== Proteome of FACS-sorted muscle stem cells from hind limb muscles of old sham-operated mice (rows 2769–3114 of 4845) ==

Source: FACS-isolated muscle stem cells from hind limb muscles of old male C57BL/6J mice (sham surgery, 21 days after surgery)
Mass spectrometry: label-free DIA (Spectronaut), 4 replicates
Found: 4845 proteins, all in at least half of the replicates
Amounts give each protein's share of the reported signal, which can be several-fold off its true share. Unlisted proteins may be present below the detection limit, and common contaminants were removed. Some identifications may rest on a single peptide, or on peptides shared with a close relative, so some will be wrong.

gene,protein,amount (ppm),found in
Cnpy3,Protein canopy homolog 3,37,4/4
Ppic,Peptidyl-prolyl cis-trans isomerase C,37,4/4
Hs1bp3,HCLS1-binding protein 3,37,4/4
Plbd2,Putative phospholipase B-like 2,37,4/4
Slc25a22,Mitochondrial glutamate carrier 1,37,4/4
Myl11,Myosin regulatory light chain 11,37,4/4
Ttll12,Tubulin--tyrosine ligase-like protein 12,37,4/4
Elp1,Elongator complex protein 1,37,4/4
Ube2r2,Ubiquitin-conjugating enzyme E2 R2,37,4/4
Cdc23,Cell division cycle protein 23 homolog,37,4/4
Cep250,Centrosome-associated protein CEP250,37,4/4
Prpf39,Pre-mRNA-processing factor 39,37,4/4
Apip,Methylthioribulose-1-phosphate dehydratase,37,4/4
Gmppa,Mannose-1-phosphate guanylyltransferase regulatory subunit alpha,37,4/4
Ctdspl2,CTD small phosphatase-like protein 2,37,4/4
Max,Protein max,37,4/4
Rpusd2,Pseudouridylate synthase RPUSD2,37,4/4
Spag7,Sperm-associated antigen 7,37,4/4
Dido1,Death-inducer obliterator 1,37,4/4
Pde6d,"Retinal rod rhodopsin-sensitive cGMP 3',5'-cyclic phosphodiesterase subunit delta",37,4/4
Rps19bp1,Active regulator of SIRT1,37,4/4
Scaf8,SR-related and CTD-associated factor 8,37,4/4
Reps1,RalBP1-associated Eps domain-containing protein 1,37,4/4
Polr2g,DNA-directed RNA polymerase II subunit RPB7,37,4/4
Lrrc8c,Volume-regulated anion channel subunit LRRC8C,37,4/4
Tmem38b,Trimeric intracellular cation channel type B,37,4/4
Stmn1,Stathmin,37,4/4
Kif1c,Kinesin-like protein KIF1C,37,4/4
Tiprl,TIP41-like protein,37,4/4
Bcl7c,B-cell CLL/lymphoma 7 protein family member C,37,4/4
L2hgdh,"L-2-hydroxyglutarate dehydrogenase, mitochondrial",37,4/4
Lrch1,Leucine-rich repeat and calponin homology domain-containing protein 1,37,3/4
Q9D937,Uncharacterized protein C11orf98 homolog,37,4/4
Rbm42,RNA-binding protein 42,37,4/4
Cyth3,Cytohesin-3,37,4/4
Klhl41,Kelch-like protein 41,37,4/4
Anapc4,Anaphase-promoting complex subunit 4,37,4/4
Plekhf2,Pleckstrin homology domain-containing family F member 2,37,4/4
Slc30a7,Zinc transporter 7,36,4/4
Nqo1,NAD(P)H dehydrogenase [quinone] 1,36,4/4
Zfx,Zinc finger X-chromosomal protein,36,4/4
Prkag1,5'-AMP-activated protein kinase subunit gamma-1,36,4/4
Afdn,Afadin,36,4/4
Shmt1,"Serine hydroxymethyltransferase, cytosolic",36,4/4
Fxn,"Frataxin, mitochondrial",36,4/4
Actr10,Actin-related protein 10,36,4/4
Nagk,N-acetyl-D-glucosamine kinase,36,4/4
Basp1,Brain acid soluble protein 1,36,4/4
Grcc10,Protein C10,36,4/4
Acss1,"Acetyl-coenzyme A synthetase 2-like, mitochondrial",36,4/4
Phax,Phosphorylated adapter RNA export protein,36,4/4
Syne3,Nesprin-3,36,4/4
Polr2h,"DNA-directed RNA polymerases I, II, and III subunit RPABC3",36,4/4
Zfy2,Zinc finger Y-chromosomal protein 2,36,2/4
Nif3l1,NIF3-like protein 1,36,4/4
Eps15,Epidermal growth factor receptor substrate 15,36,4/4
Stxbp6,Syntaxin-binding protein 6,36,4/4
Rpf2,Ribosome production factor 2 homolog,36,4/4
Eif4g3,Eukaryotic translation initiation factor 4 gamma 3,36,4/4
Pip4k2a,Phosphatidylinositol 5-phosphate 4-kinase type-2 alpha,36,4/4
Bag1,BAG family molecular chaperone regulator 1,36,4/4
Pygl,"Glycogen phosphorylase, liver form",36,4/4
Bles03,UPF0696 protein C11orf68 homolog,36,4/4
Memo1,Protein MEMO1,36,4/4
Golt1b,Vesicle transport protein GOT1B,36,4/4
Cep128,Centrosomal protein of 128 kDa,36,4/4
Pias1/Pias2,E3 SUMO-protein ligase PIAS1,35,4/4
Mapk12,Mitogen-activated protein kinase 12,35,4/4
Iah1,Isoamyl acetate-hydrolyzing esterase 1 homolog,35,4/4
Sec11a,Signal peptidase complex catalytic subunit SEC11A,35,4/4
Gsk3b,Glycogen synthase kinase-3 beta,35,4/4
Afap1,Actin filament-associated protein 1,35,4/4
Rcsd1,CapZ-interacting protein,35,4/4
Smc5,Structural maintenance of chromosomes protein 5,35,4/4
Nop16,Nucleolar protein 16,35,4/4
Ptcd3,Small ribosomal subunit protein mS39,35,4/4
Samd4b,Protein Smaug homolog 2,35,3/4
Lyar,Cell growth-regulating nucleolar protein,35,4/4
Q8VE95,UPF0598 protein C8orf82 homolog,35,4/4
Map7d1,MAP7 domain-containing protein 1,35,4/4
Nfu1,"NFU1 iron-sulfur cluster scaffold homolog, mitochondrial",35,4/4
Zcchc24,Zinc finger CCHC domain-containing protein 24,35,4/4
Rab33b,Ras-related protein Rab-33B,35,4/4
Smug1,Single-strand selective monofunctional uracil DNA glycosylase,35,4/4
Trappc12,Trafficking protein particle complex subunit 12,35,4/4
Mafk,Transcription factor MafK,35,4/4
Ebf2,Transcription factor COE2,35,4/4
Micu1,"Calcium uptake protein 1, mitochondrial",35,4/4
Emc7,Endoplasmic reticulum membrane protein complex subunit 7,35,4/4
Mrpl16,Large ribosomal subunit protein uL16m,35,4/4
Drg1,Developmentally-regulated GTP-binding protein 1,35,4/4
Supt6h,Transcription elongation factor SPT6,35,4/4
Ptpn23,Tyrosine-protein phosphatase non-receptor type 23,35,4/4
Mcat,"Malonyl-CoA-acyl carrier protein transacylase, mitochondrial",35,4/4
Ncor2,Nuclear receptor corepressor 2,35,4/4
Nrip2,Nuclear receptor-interacting protein 2,35,4/4
Q80WR5,UPF0688 protein C1orf174 homolog,35,4/4
Lyrm4,LYR motif-containing protein 4,35,4/4
Mcm3ap,Germinal-center associated nuclear protein,35,4/4
Gtf3c2,General transcription factor 3C polypeptide 2,35,4/4
Ubxn1,UBX domain-containing protein 1,35,4/4
Ctr9,RNA polymerase-associated protein CTR9 homolog,34,4/4
Gnl1,Guanine nucleotide-binding protein-like 1,34,4/4
Coq5,"2-methoxy-6-polyprenyl-1,4-benzoquinol methylase, mitochondrial",34,4/4
Cnot9,CCR4-NOT transcription complex subunit 9,34,4/4
Trim3,Tripartite motif-containing protein 3,34,4/4
Rab21,Ras-related protein Rab-21,34,4/4
Scrib,Protein scribble homolog,34,4/4
Wdr18,WD repeat-containing protein 18,34,4/4
Pcbd1,Pterin-4-alpha-carbinolamine dehydratase,34,4/4
Clptm1,Putative lipid scramblase CLPTM1,34,4/4
Dimt1,Dimethyladenosine transferase,34,4/4
Crtc2,CREB-regulated transcription coactivator 2,34,4/4
Gopc,Golgi-associated PDZ and coiled-coil motif-containing protein,34,4/4
Polr2a,DNA-directed RNA polymerase II subunit RPB1,34,4/4
Ate1,Arginyl-tRNA--protein transferase 1,34,4/4
Slc43a3,Equilibrative nucleobase transporter 1,34,4/4
Selenom,Selenoprotein M,34,4/4
Sdf4,45 kDa calcium-binding protein,34,4/4
Rfx1,MHC class II regulatory factor RFX1,34,4/4
Gatd1,Glutamine amidotransferase-like class 1 domain-containing protein 1,34,4/4
Nfix,Nuclear factor 1 X-type,34,4/4
Tut1,Speckle targeted PIP5K1A-regulated poly(A) polymerase,34,4/4
Nisch,Nischarin,34,4/4
Trmt112,Multifunctional methyltransferase subunit TRM112-like protein,34,4/4
Ccdc12,Coiled-coil domain-containing protein 12,34,4/4
Sppl2a,Signal peptide peptidase-like 2A,34,3/4
Jph1,Junctophilin-1,34,4/4
Isoc2a,Isochorismatase domain-containing protein 2A,34,4/4
Ubr4,E3 ubiquitin-protein ligase UBR4,34,4/4
Cdc42ep1,Cdc42 effector protein 1,34,4/4
Gys1,"Glycogen [starch] synthase, muscle",34,4/4
Taok3,Serine/threonine-protein kinase TAO3,34,4/4
Tapbp,Tapasin,34,4/4
Strip1,Striatin-interacting protein 1,34,4/4
Plekhf1,Pleckstrin homology domain-containing family F member 1,34,4/4
Nmi,N-myc-interactor,34,4/4
Txnrd2,"Thioredoxin reductase 2, mitochondrial",34,4/4
Spin1,Spindlin-1,34,4/4
Strn4,Striatin-4,33,4/4
Ppwd1,Peptidylprolyl isomerase domain and WD repeat-containing protein 1,33,4/4
Mef2d,Myocyte-specific enhancer factor 2D,33,4/4
Trpv2,Transient receptor potential cation channel subfamily V member 2,33,4/4
Dennd10,DENN domain-containing protein 10,33,4/4
Rmdn3,Regulator of microtubule dynamics protein 3,33,4/4
Gid8,Glucose-induced degradation protein 8 homolog,33,4/4
Abcf2,ATP-binding cassette sub-family F member 2,33,4/4
Papola,Poly(A) polymerase alpha,33,4/4
Fam53b,Protein FAM53B,33,3/4
Idi1,Isopentenyl-diphosphate Delta-isomerase 1,33,4/4
Enoph1,Enolase-phosphatase E1,33,4/4
Cert1,Ceramide transfer protein,33,4/4
Phykpl,5-phosphohydroxy-L-lysine phospho-lyase,33,4/4
Ppp1r8,Nuclear inhibitor of protein phosphatase 1,33,4/4
Mrpl22,Large ribosomal subunit protein uL22m,33,4/4
Pank4,4'-phosphopantetheine phosphatase,33,4/4
Ppp1r18,Phostensin,33,4/4
Fhl5,Four and a half LIM domains protein 5,33,4/4
Tacc1,Transforming acidic coiled-coil-containing protein 1,33,4/4
Nr2c2,Nuclear receptor subfamily 2 group C member 2,33,4/4
Ddx56,Probable ATP-dependent RNA helicase DDX56,33,4/4
Ap3s1,AP-3 complex subunit sigma-1,33,4/4
Sp3,Transcription factor Sp3,33,4/4
Map1lc3b,Microtubule-associated protein 1 light chain 3 beta,33,4/4
Nudt9,"ADP-ribose pyrophosphatase, mitochondrial",33,4/4
Krtcap2,Dolichyl-diphosphooligosaccharide--protein glycosyltransferase subunit KCP2,33,4/4
Arhgap17,Rho GTPase-activating protein 17,33,4/4
Slfn5,Schlafen family member 5,33,4/4
Mix23,Protein MIX23,33,4/4
Ube4a,Ubiquitin conjugation factor E4 A,33,4/4
Steep1,STING ER exit protein,33,4/4
Htra2,"Serine protease HTRA2, mitochondrial",33,4/4
Map7d3,MAP7 domain-containing protein 3,33,4/4
Mrps21,Small ribosomal subunit protein bS21m,33,3/4
Csnk1d,Casein kinase I isoform delta,33,4/4
Usp19,Ubiquitin carboxyl-terminal hydrolase 19,33,4/4
Smap,Small acidic protein,33,4/4
Mgarp,Protein MGARP,33,4/4
Amacr,Alpha-methylacyl-CoA racemase,33,4/4
Slain2,SLAIN motif-containing protein 2,33,4/4
Mtr,Methionine synthase,33,4/4
Ndc1,Nucleoporin NDC1,33,4/4
Pip4k2b,Phosphatidylinositol 5-phosphate 4-kinase type-2 beta,33,4/4
Tmed1,Transmembrane emp24 domain-containing protein 1,33,4/4
Ugdh,UDP-glucose 6-dehydrogenase,33,4/4
Src,Proto-oncogene tyrosine-protein kinase Src,33,4/4
Abcb10,"ATP-binding cassette sub-family B member 10, mitochondrial",33,4/4
Wfs1,Wolframin,33,4/4
Rpl32,Large ribosomal subunit protein eL32,33,4/4
Hpf1,Histone PARylation factor 1,33,4/4
Lsm5,U6 snRNA-associated Sm-like protein LSm5,33,4/4
Xab2,Pre-mRNA-splicing factor SYF1,33,4/4
Cdc73,Parafibromin,33,4/4
Rab12,Ras-related protein Rab-12,32,4/4
Glul,Glutamine synthetase,32,4/4
Nsmce3,Non-structural maintenance of chromosomes element 3 homolog,32,4/4
Cpsf2,Cleavage and polyadenylation specificity factor subunit 2,32,4/4
Fn3krp,Ketosamine-3-kinase,32,4/4
Polr2f,"DNA-directed RNA polymerases I, II, and III subunit RPABC2",32,4/4
Ring1,E3 ubiquitin-protein ligase RING1,32,4/4
Yju2,Splicing factor YJU2,32,4/4
Taok1,Serine/threonine-protein kinase TAO1,32,4/4
Uqcc4,Ubiquinol-cytochrome c reductase complex assembly factor 4,32,4/4
Hccs,Holocytochrome c-type synthase,32,4/4
Ccdc90b,"Coiled-coil domain-containing protein 90B, mitochondrial",32,4/4
Golga5,Golgin subfamily A member 5,32,4/4
Chmp7,Charged multivesicular body protein 7,32,3/4
Cavin4,Caveolae-associated protein 4,32,4/4
Epb41l1,Band 4.1-like protein 1,32,4/4
Slc35a1,CMP-sialic acid transporter,32,4/4
Pir,Pirin,32,4/4
Ndrg3,Protein NDRG3,32,4/4
Fmr1,Fragile X messenger ribonucleoprotein 1,32,4/4
Slk,STE20-like serine/threonine-protein kinase,32,4/4
Nde1/Ndel1,Nuclear distribution protein nudE homolog 1,32,4/4
Stk38l,Serine/threonine-protein kinase 38-like,32,4/4
Tfip11,Tuftelin-interacting protein 11,32,4/4
Stat5a,Signal transducer and activator of transcription 5A,32,4/4
Cep43,Centrosomal protein 43,32,4/4
Lpar1,Lysophosphatidic acid receptor 1,32,4/4
Alg14,UDP-N-acetylglucosamine transferase subunit ALG14,32,4/4
Naa10,N-alpha-acetyltransferase 10,32,4/4
Chmp5,Charged multivesicular body protein 5,32,4/4
Extl2,Exostosin-like 2,32,4/4
Reps2,RalBP1-associated Eps domain-containing protein 2,32,4/4
Bak1,Bcl-2 homologous antagonist/killer,32,4/4
Qtrt1,Queuine tRNA-ribosyltransferase catalytic subunit 1,32,4/4
Cyp39a1,24-hydroxycholesterol 7-alpha-hydroxylase,32,4/4
Rpa3,Replication protein A 14 kDa subunit,32,4/4
Pdxdc1,Pyridoxal-dependent decarboxylase domain-containing protein 1,32,4/4
Pdcd11,Protein RRP5 homolog,32,4/4
Sp100,Nuclear autoantigen Sp-100,32,4/4
Rnaseh2c,Ribonuclease H2 subunit C,32,4/4
Rabl6,Rab-like protein 6,32,4/4
Yif1b,Protein YIF1B,32,4/4
Slc9a1,Sodium/hydrogen exchanger 1,32,4/4
Atp6ap2,Renin receptor,32,4/4
Abracl,Costars family protein ABRACL,32,4/4
Slu7,Pre-mRNA-splicing factor SLU7,32,4/4
Crtap,Cartilage-associated protein,32,4/4
Mcrip1,Mapk-regulated corepressor-interacting protein 1,32,4/4
Kmt2a,Histone-lysine N-methyltransferase 2A,32,4/4
Pik3r1,Phosphatidylinositol 3-kinase regulatory subunit alpha,32,4/4
Vamp2,Vesicle-associated membrane protein 2,32,4/4
Utp6,U3 small nucleolar RNA-associated protein 6 homolog,32,4/4
Snrnp27,U4/U6.U5 small nuclear ribonucleoprotein 27 kDa protein,32,4/4
Exosc1,Exosome complex component CSL4,32,4/4
Whr1,Winged helix repair factor 1,32,4/4
Ampd2,AMP deaminase 2,31,4/4
Tbc1d9b,TBC1 domain family member 9B,31,4/4
Pigs,GPI-anchor transamidase component PIGS,31,4/4
Grb10,Growth factor receptor-bound protein 10,31,4/4
Rmnd1,Required for meiotic nuclear division protein 1 homolog,31,4/4
Kctd12,BTB/POZ domain-containing protein KCTD12,31,4/4
Rbm22,Pre-mRNA-splicing factor RBM22,31,4/4
Tprkb,EKC/KEOPS complex subunit Tprkb,31,4/4
Ubxn6,UBX domain-containing protein 6,31,4/4
Kyat1,Kynurenine--oxoglutarate transaminase 1,31,4/4
Map2k6,Dual specificity mitogen-activated protein kinase kinase 6,31,4/4
Msh6,DNA mismatch repair protein Msh6,31,4/4
Rfc1,Replication factor C subunit 1,31,4/4
Hsdl1,Inactive hydroxysteroid dehydrogenase-like protein 1,31,4/4
Nipsnap3b,Protein NipSnap homolog 3B,31,4/4
Slc12a4,Solute carrier family 12 member 4,31,4/4
Nhlrc2,NHL repeat-containing protein 2,31,4/4
Trim2,Tripartite motif-containing protein 2,31,4/4
Gadd45gip1,Large ribosomal subunit protein mL64,31,4/4
Zfp91,E3 ubiquitin-protein ligase ZFP91,31,4/4
Smad3,Mothers against decapentaplegic homolog 3,31,4/4
Babam2,BRISC and BRCA1-A complex member 2,31,4/4
Mpi,Mannose-6-phosphate isomerase,31,4/4
Chp1,Calcineurin B homologous protein 1,31,4/4
Ppil2,RING-type E3 ubiquitin-protein ligase PPIL2,31,4/4
Ampd1,AMP deaminase 1,31,4/4
Ifi35,Interferon-induced 35 kDa protein homolog,31,4/4
Men1,Menin,31,4/4
Fadd,FAS-associated death domain protein,31,4/4
Tspan15,Tetraspanin-15,31,4/4
Abraxas1,BRCA1-A complex subunit Abraxas 1,31,4/4
Prkab1,5'-AMP-activated protein kinase subunit beta-1,31,4/4
Ppie,Peptidyl-prolyl cis-trans isomerase E,31,4/4
Crebbp,Histone lysine acetyltransferase CREBBP,31,4/4
Map4k4,Mitogen-activated protein kinase kinase kinase kinase 4,31,4/4
Msh2,DNA mismatch repair protein Msh2,31,4/4
Ccdc127,Coiled-coil domain-containing protein 127,31,4/4
Mlf2,Myeloid leukemia factor 2,31,4/4
Ikbkb,Inhibitor of nuclear factor kappa-B kinase subunit beta,31,4/4
Cd151,CD151 antigen,31,4/4
Kcnrg,Potassium channel regulatory protein,31,3/4
Herc4,Probable E3 ubiquitin-protein ligase HERC4,31,4/4
Cbr4,3-oxoacyl-[acyl-carrier-protein] reductase,31,4/4
Zc3h15,Zinc finger CCCH domain-containing protein 15,31,4/4
Gap43,Neuromodulin,31,4/4
Mcee,"Methylmalonyl-CoA epimerase, mitochondrial",31,4/4
Uba5,Ubiquitin-like modifier-activating enzyme 5,31,4/4
Cmss1,Protein CMSS1,31,4/4
Pbx1,Pre-B-cell leukemia transcription factor 1,31,4/4
Cnn1,Calponin-1,31,4/4
Pml,Protein PML,31,4/4
G3bp2,Ras GTPase-activating protein-binding protein 2,31,4/4
Chd2,Chromodomain-helicase-DNA-binding protein 2,30,4/4
Rwdd1,RWD domain-containing protein 1,30,4/4
Kdsr,3-ketodihydrosphingosine reductase,30,4/4
Gsdmd,Gasdermin-D,30,4/4
Sh3bgrl2,SH3 domain-binding glutamic acid-rich-like protein 2,30,4/4
Igfbp7,Insulin-like growth factor-binding protein 7,30,4/4
Lmf1,Lipase maturation factor 1,30,4/4
Ryr1,Ryanodine receptor 1,30,4/4
Gatad2a,Transcriptional repressor p66 alpha,30,4/4
Prps2,Ribose-phosphate pyrophosphokinase 2,30,4/4
Enpp1,Ectonucleotide pyrophosphatase/phosphodiesterase family member 1,30,4/4
Sparc,SPARC,30,4/4
Rab28,Ras-related protein Rab-28,30,4/4
Phlda3,Pleckstrin homology-like domain family A member 3,30,4/4
Abhd12,Lysophosphatidylserine lipase ABHD12,30,4/4
Nfatc2ip,NFATC2-interacting protein,30,4/4
Dtx3l,E3 ubiquitin-protein ligase DTX3L,30,4/4
Stx1b,Syntaxin-1B,30,4/4
Lin7c,Protein lin-7 homolog C,30,4/4
Map2k4,Dual specificity mitogen-activated protein kinase kinase 4,30,4/4
Ncstn,Nicastrin,30,4/4
Ethe1,"Persulfide dioxygenase ETHE1, mitochondrial",30,4/4
Abhd11,sn-1-specific diacylglycerol lipase ABHD11,30,4/4
Vps35l,VPS35 endosomal protein-sorting factor-like,30,4/4
Mrps7,Small ribosomal subunit protein uS7m,30,4/4
Gabpb2,GA-binding protein subunit beta-2,30,4/4
Rps27a,Ubiquitin-ribosomal protein eS31 fusion protein,30,4/4
Usp10,Ubiquitin carboxyl-terminal hydrolase 10,30,4/4
Fam91a1,Protein FAM91A1,30,4/4
Gmds,"GDP-mannose 4,6 dehydratase",30,4/4
Vps45,Vacuolar protein sorting-associated protein 45,30,4/4
Rhob,Rho-related GTP-binding protein RhoB,30,4/4
Phf1,PHD finger protein 1,30,4/4
Ca1,Carbonic anhydrase 1,30,4/4
Retreg3,Reticulophagy regulator 3,30,4/4
Cdk5rap3,CDK5 regulatory subunit-associated protein 3,30,4/4
Rapgef2,Rap guanine nucleotide exchange factor 2,30,4/4
Ccdc93,Coiled-coil domain-containing protein 93,30,4/4
Arhgef10,Rho guanine nucleotide exchange factor 10,30,4/4
Ctsa,Lysosomal protective protein,30,4/4
Nt5e,5'-nucleotidase,30,4/4
Wdr91,WD repeat-containing protein 91,30,4/4
Pofut1,GDP-fucose protein O-fucosyltransferase 1,30,4/4
Rrp8,Ribosomal RNA-processing protein 8,30,4/4
Rdh11,Retinol dehydrogenase 11,30,4/4
Aspn,Asporin,30,4/4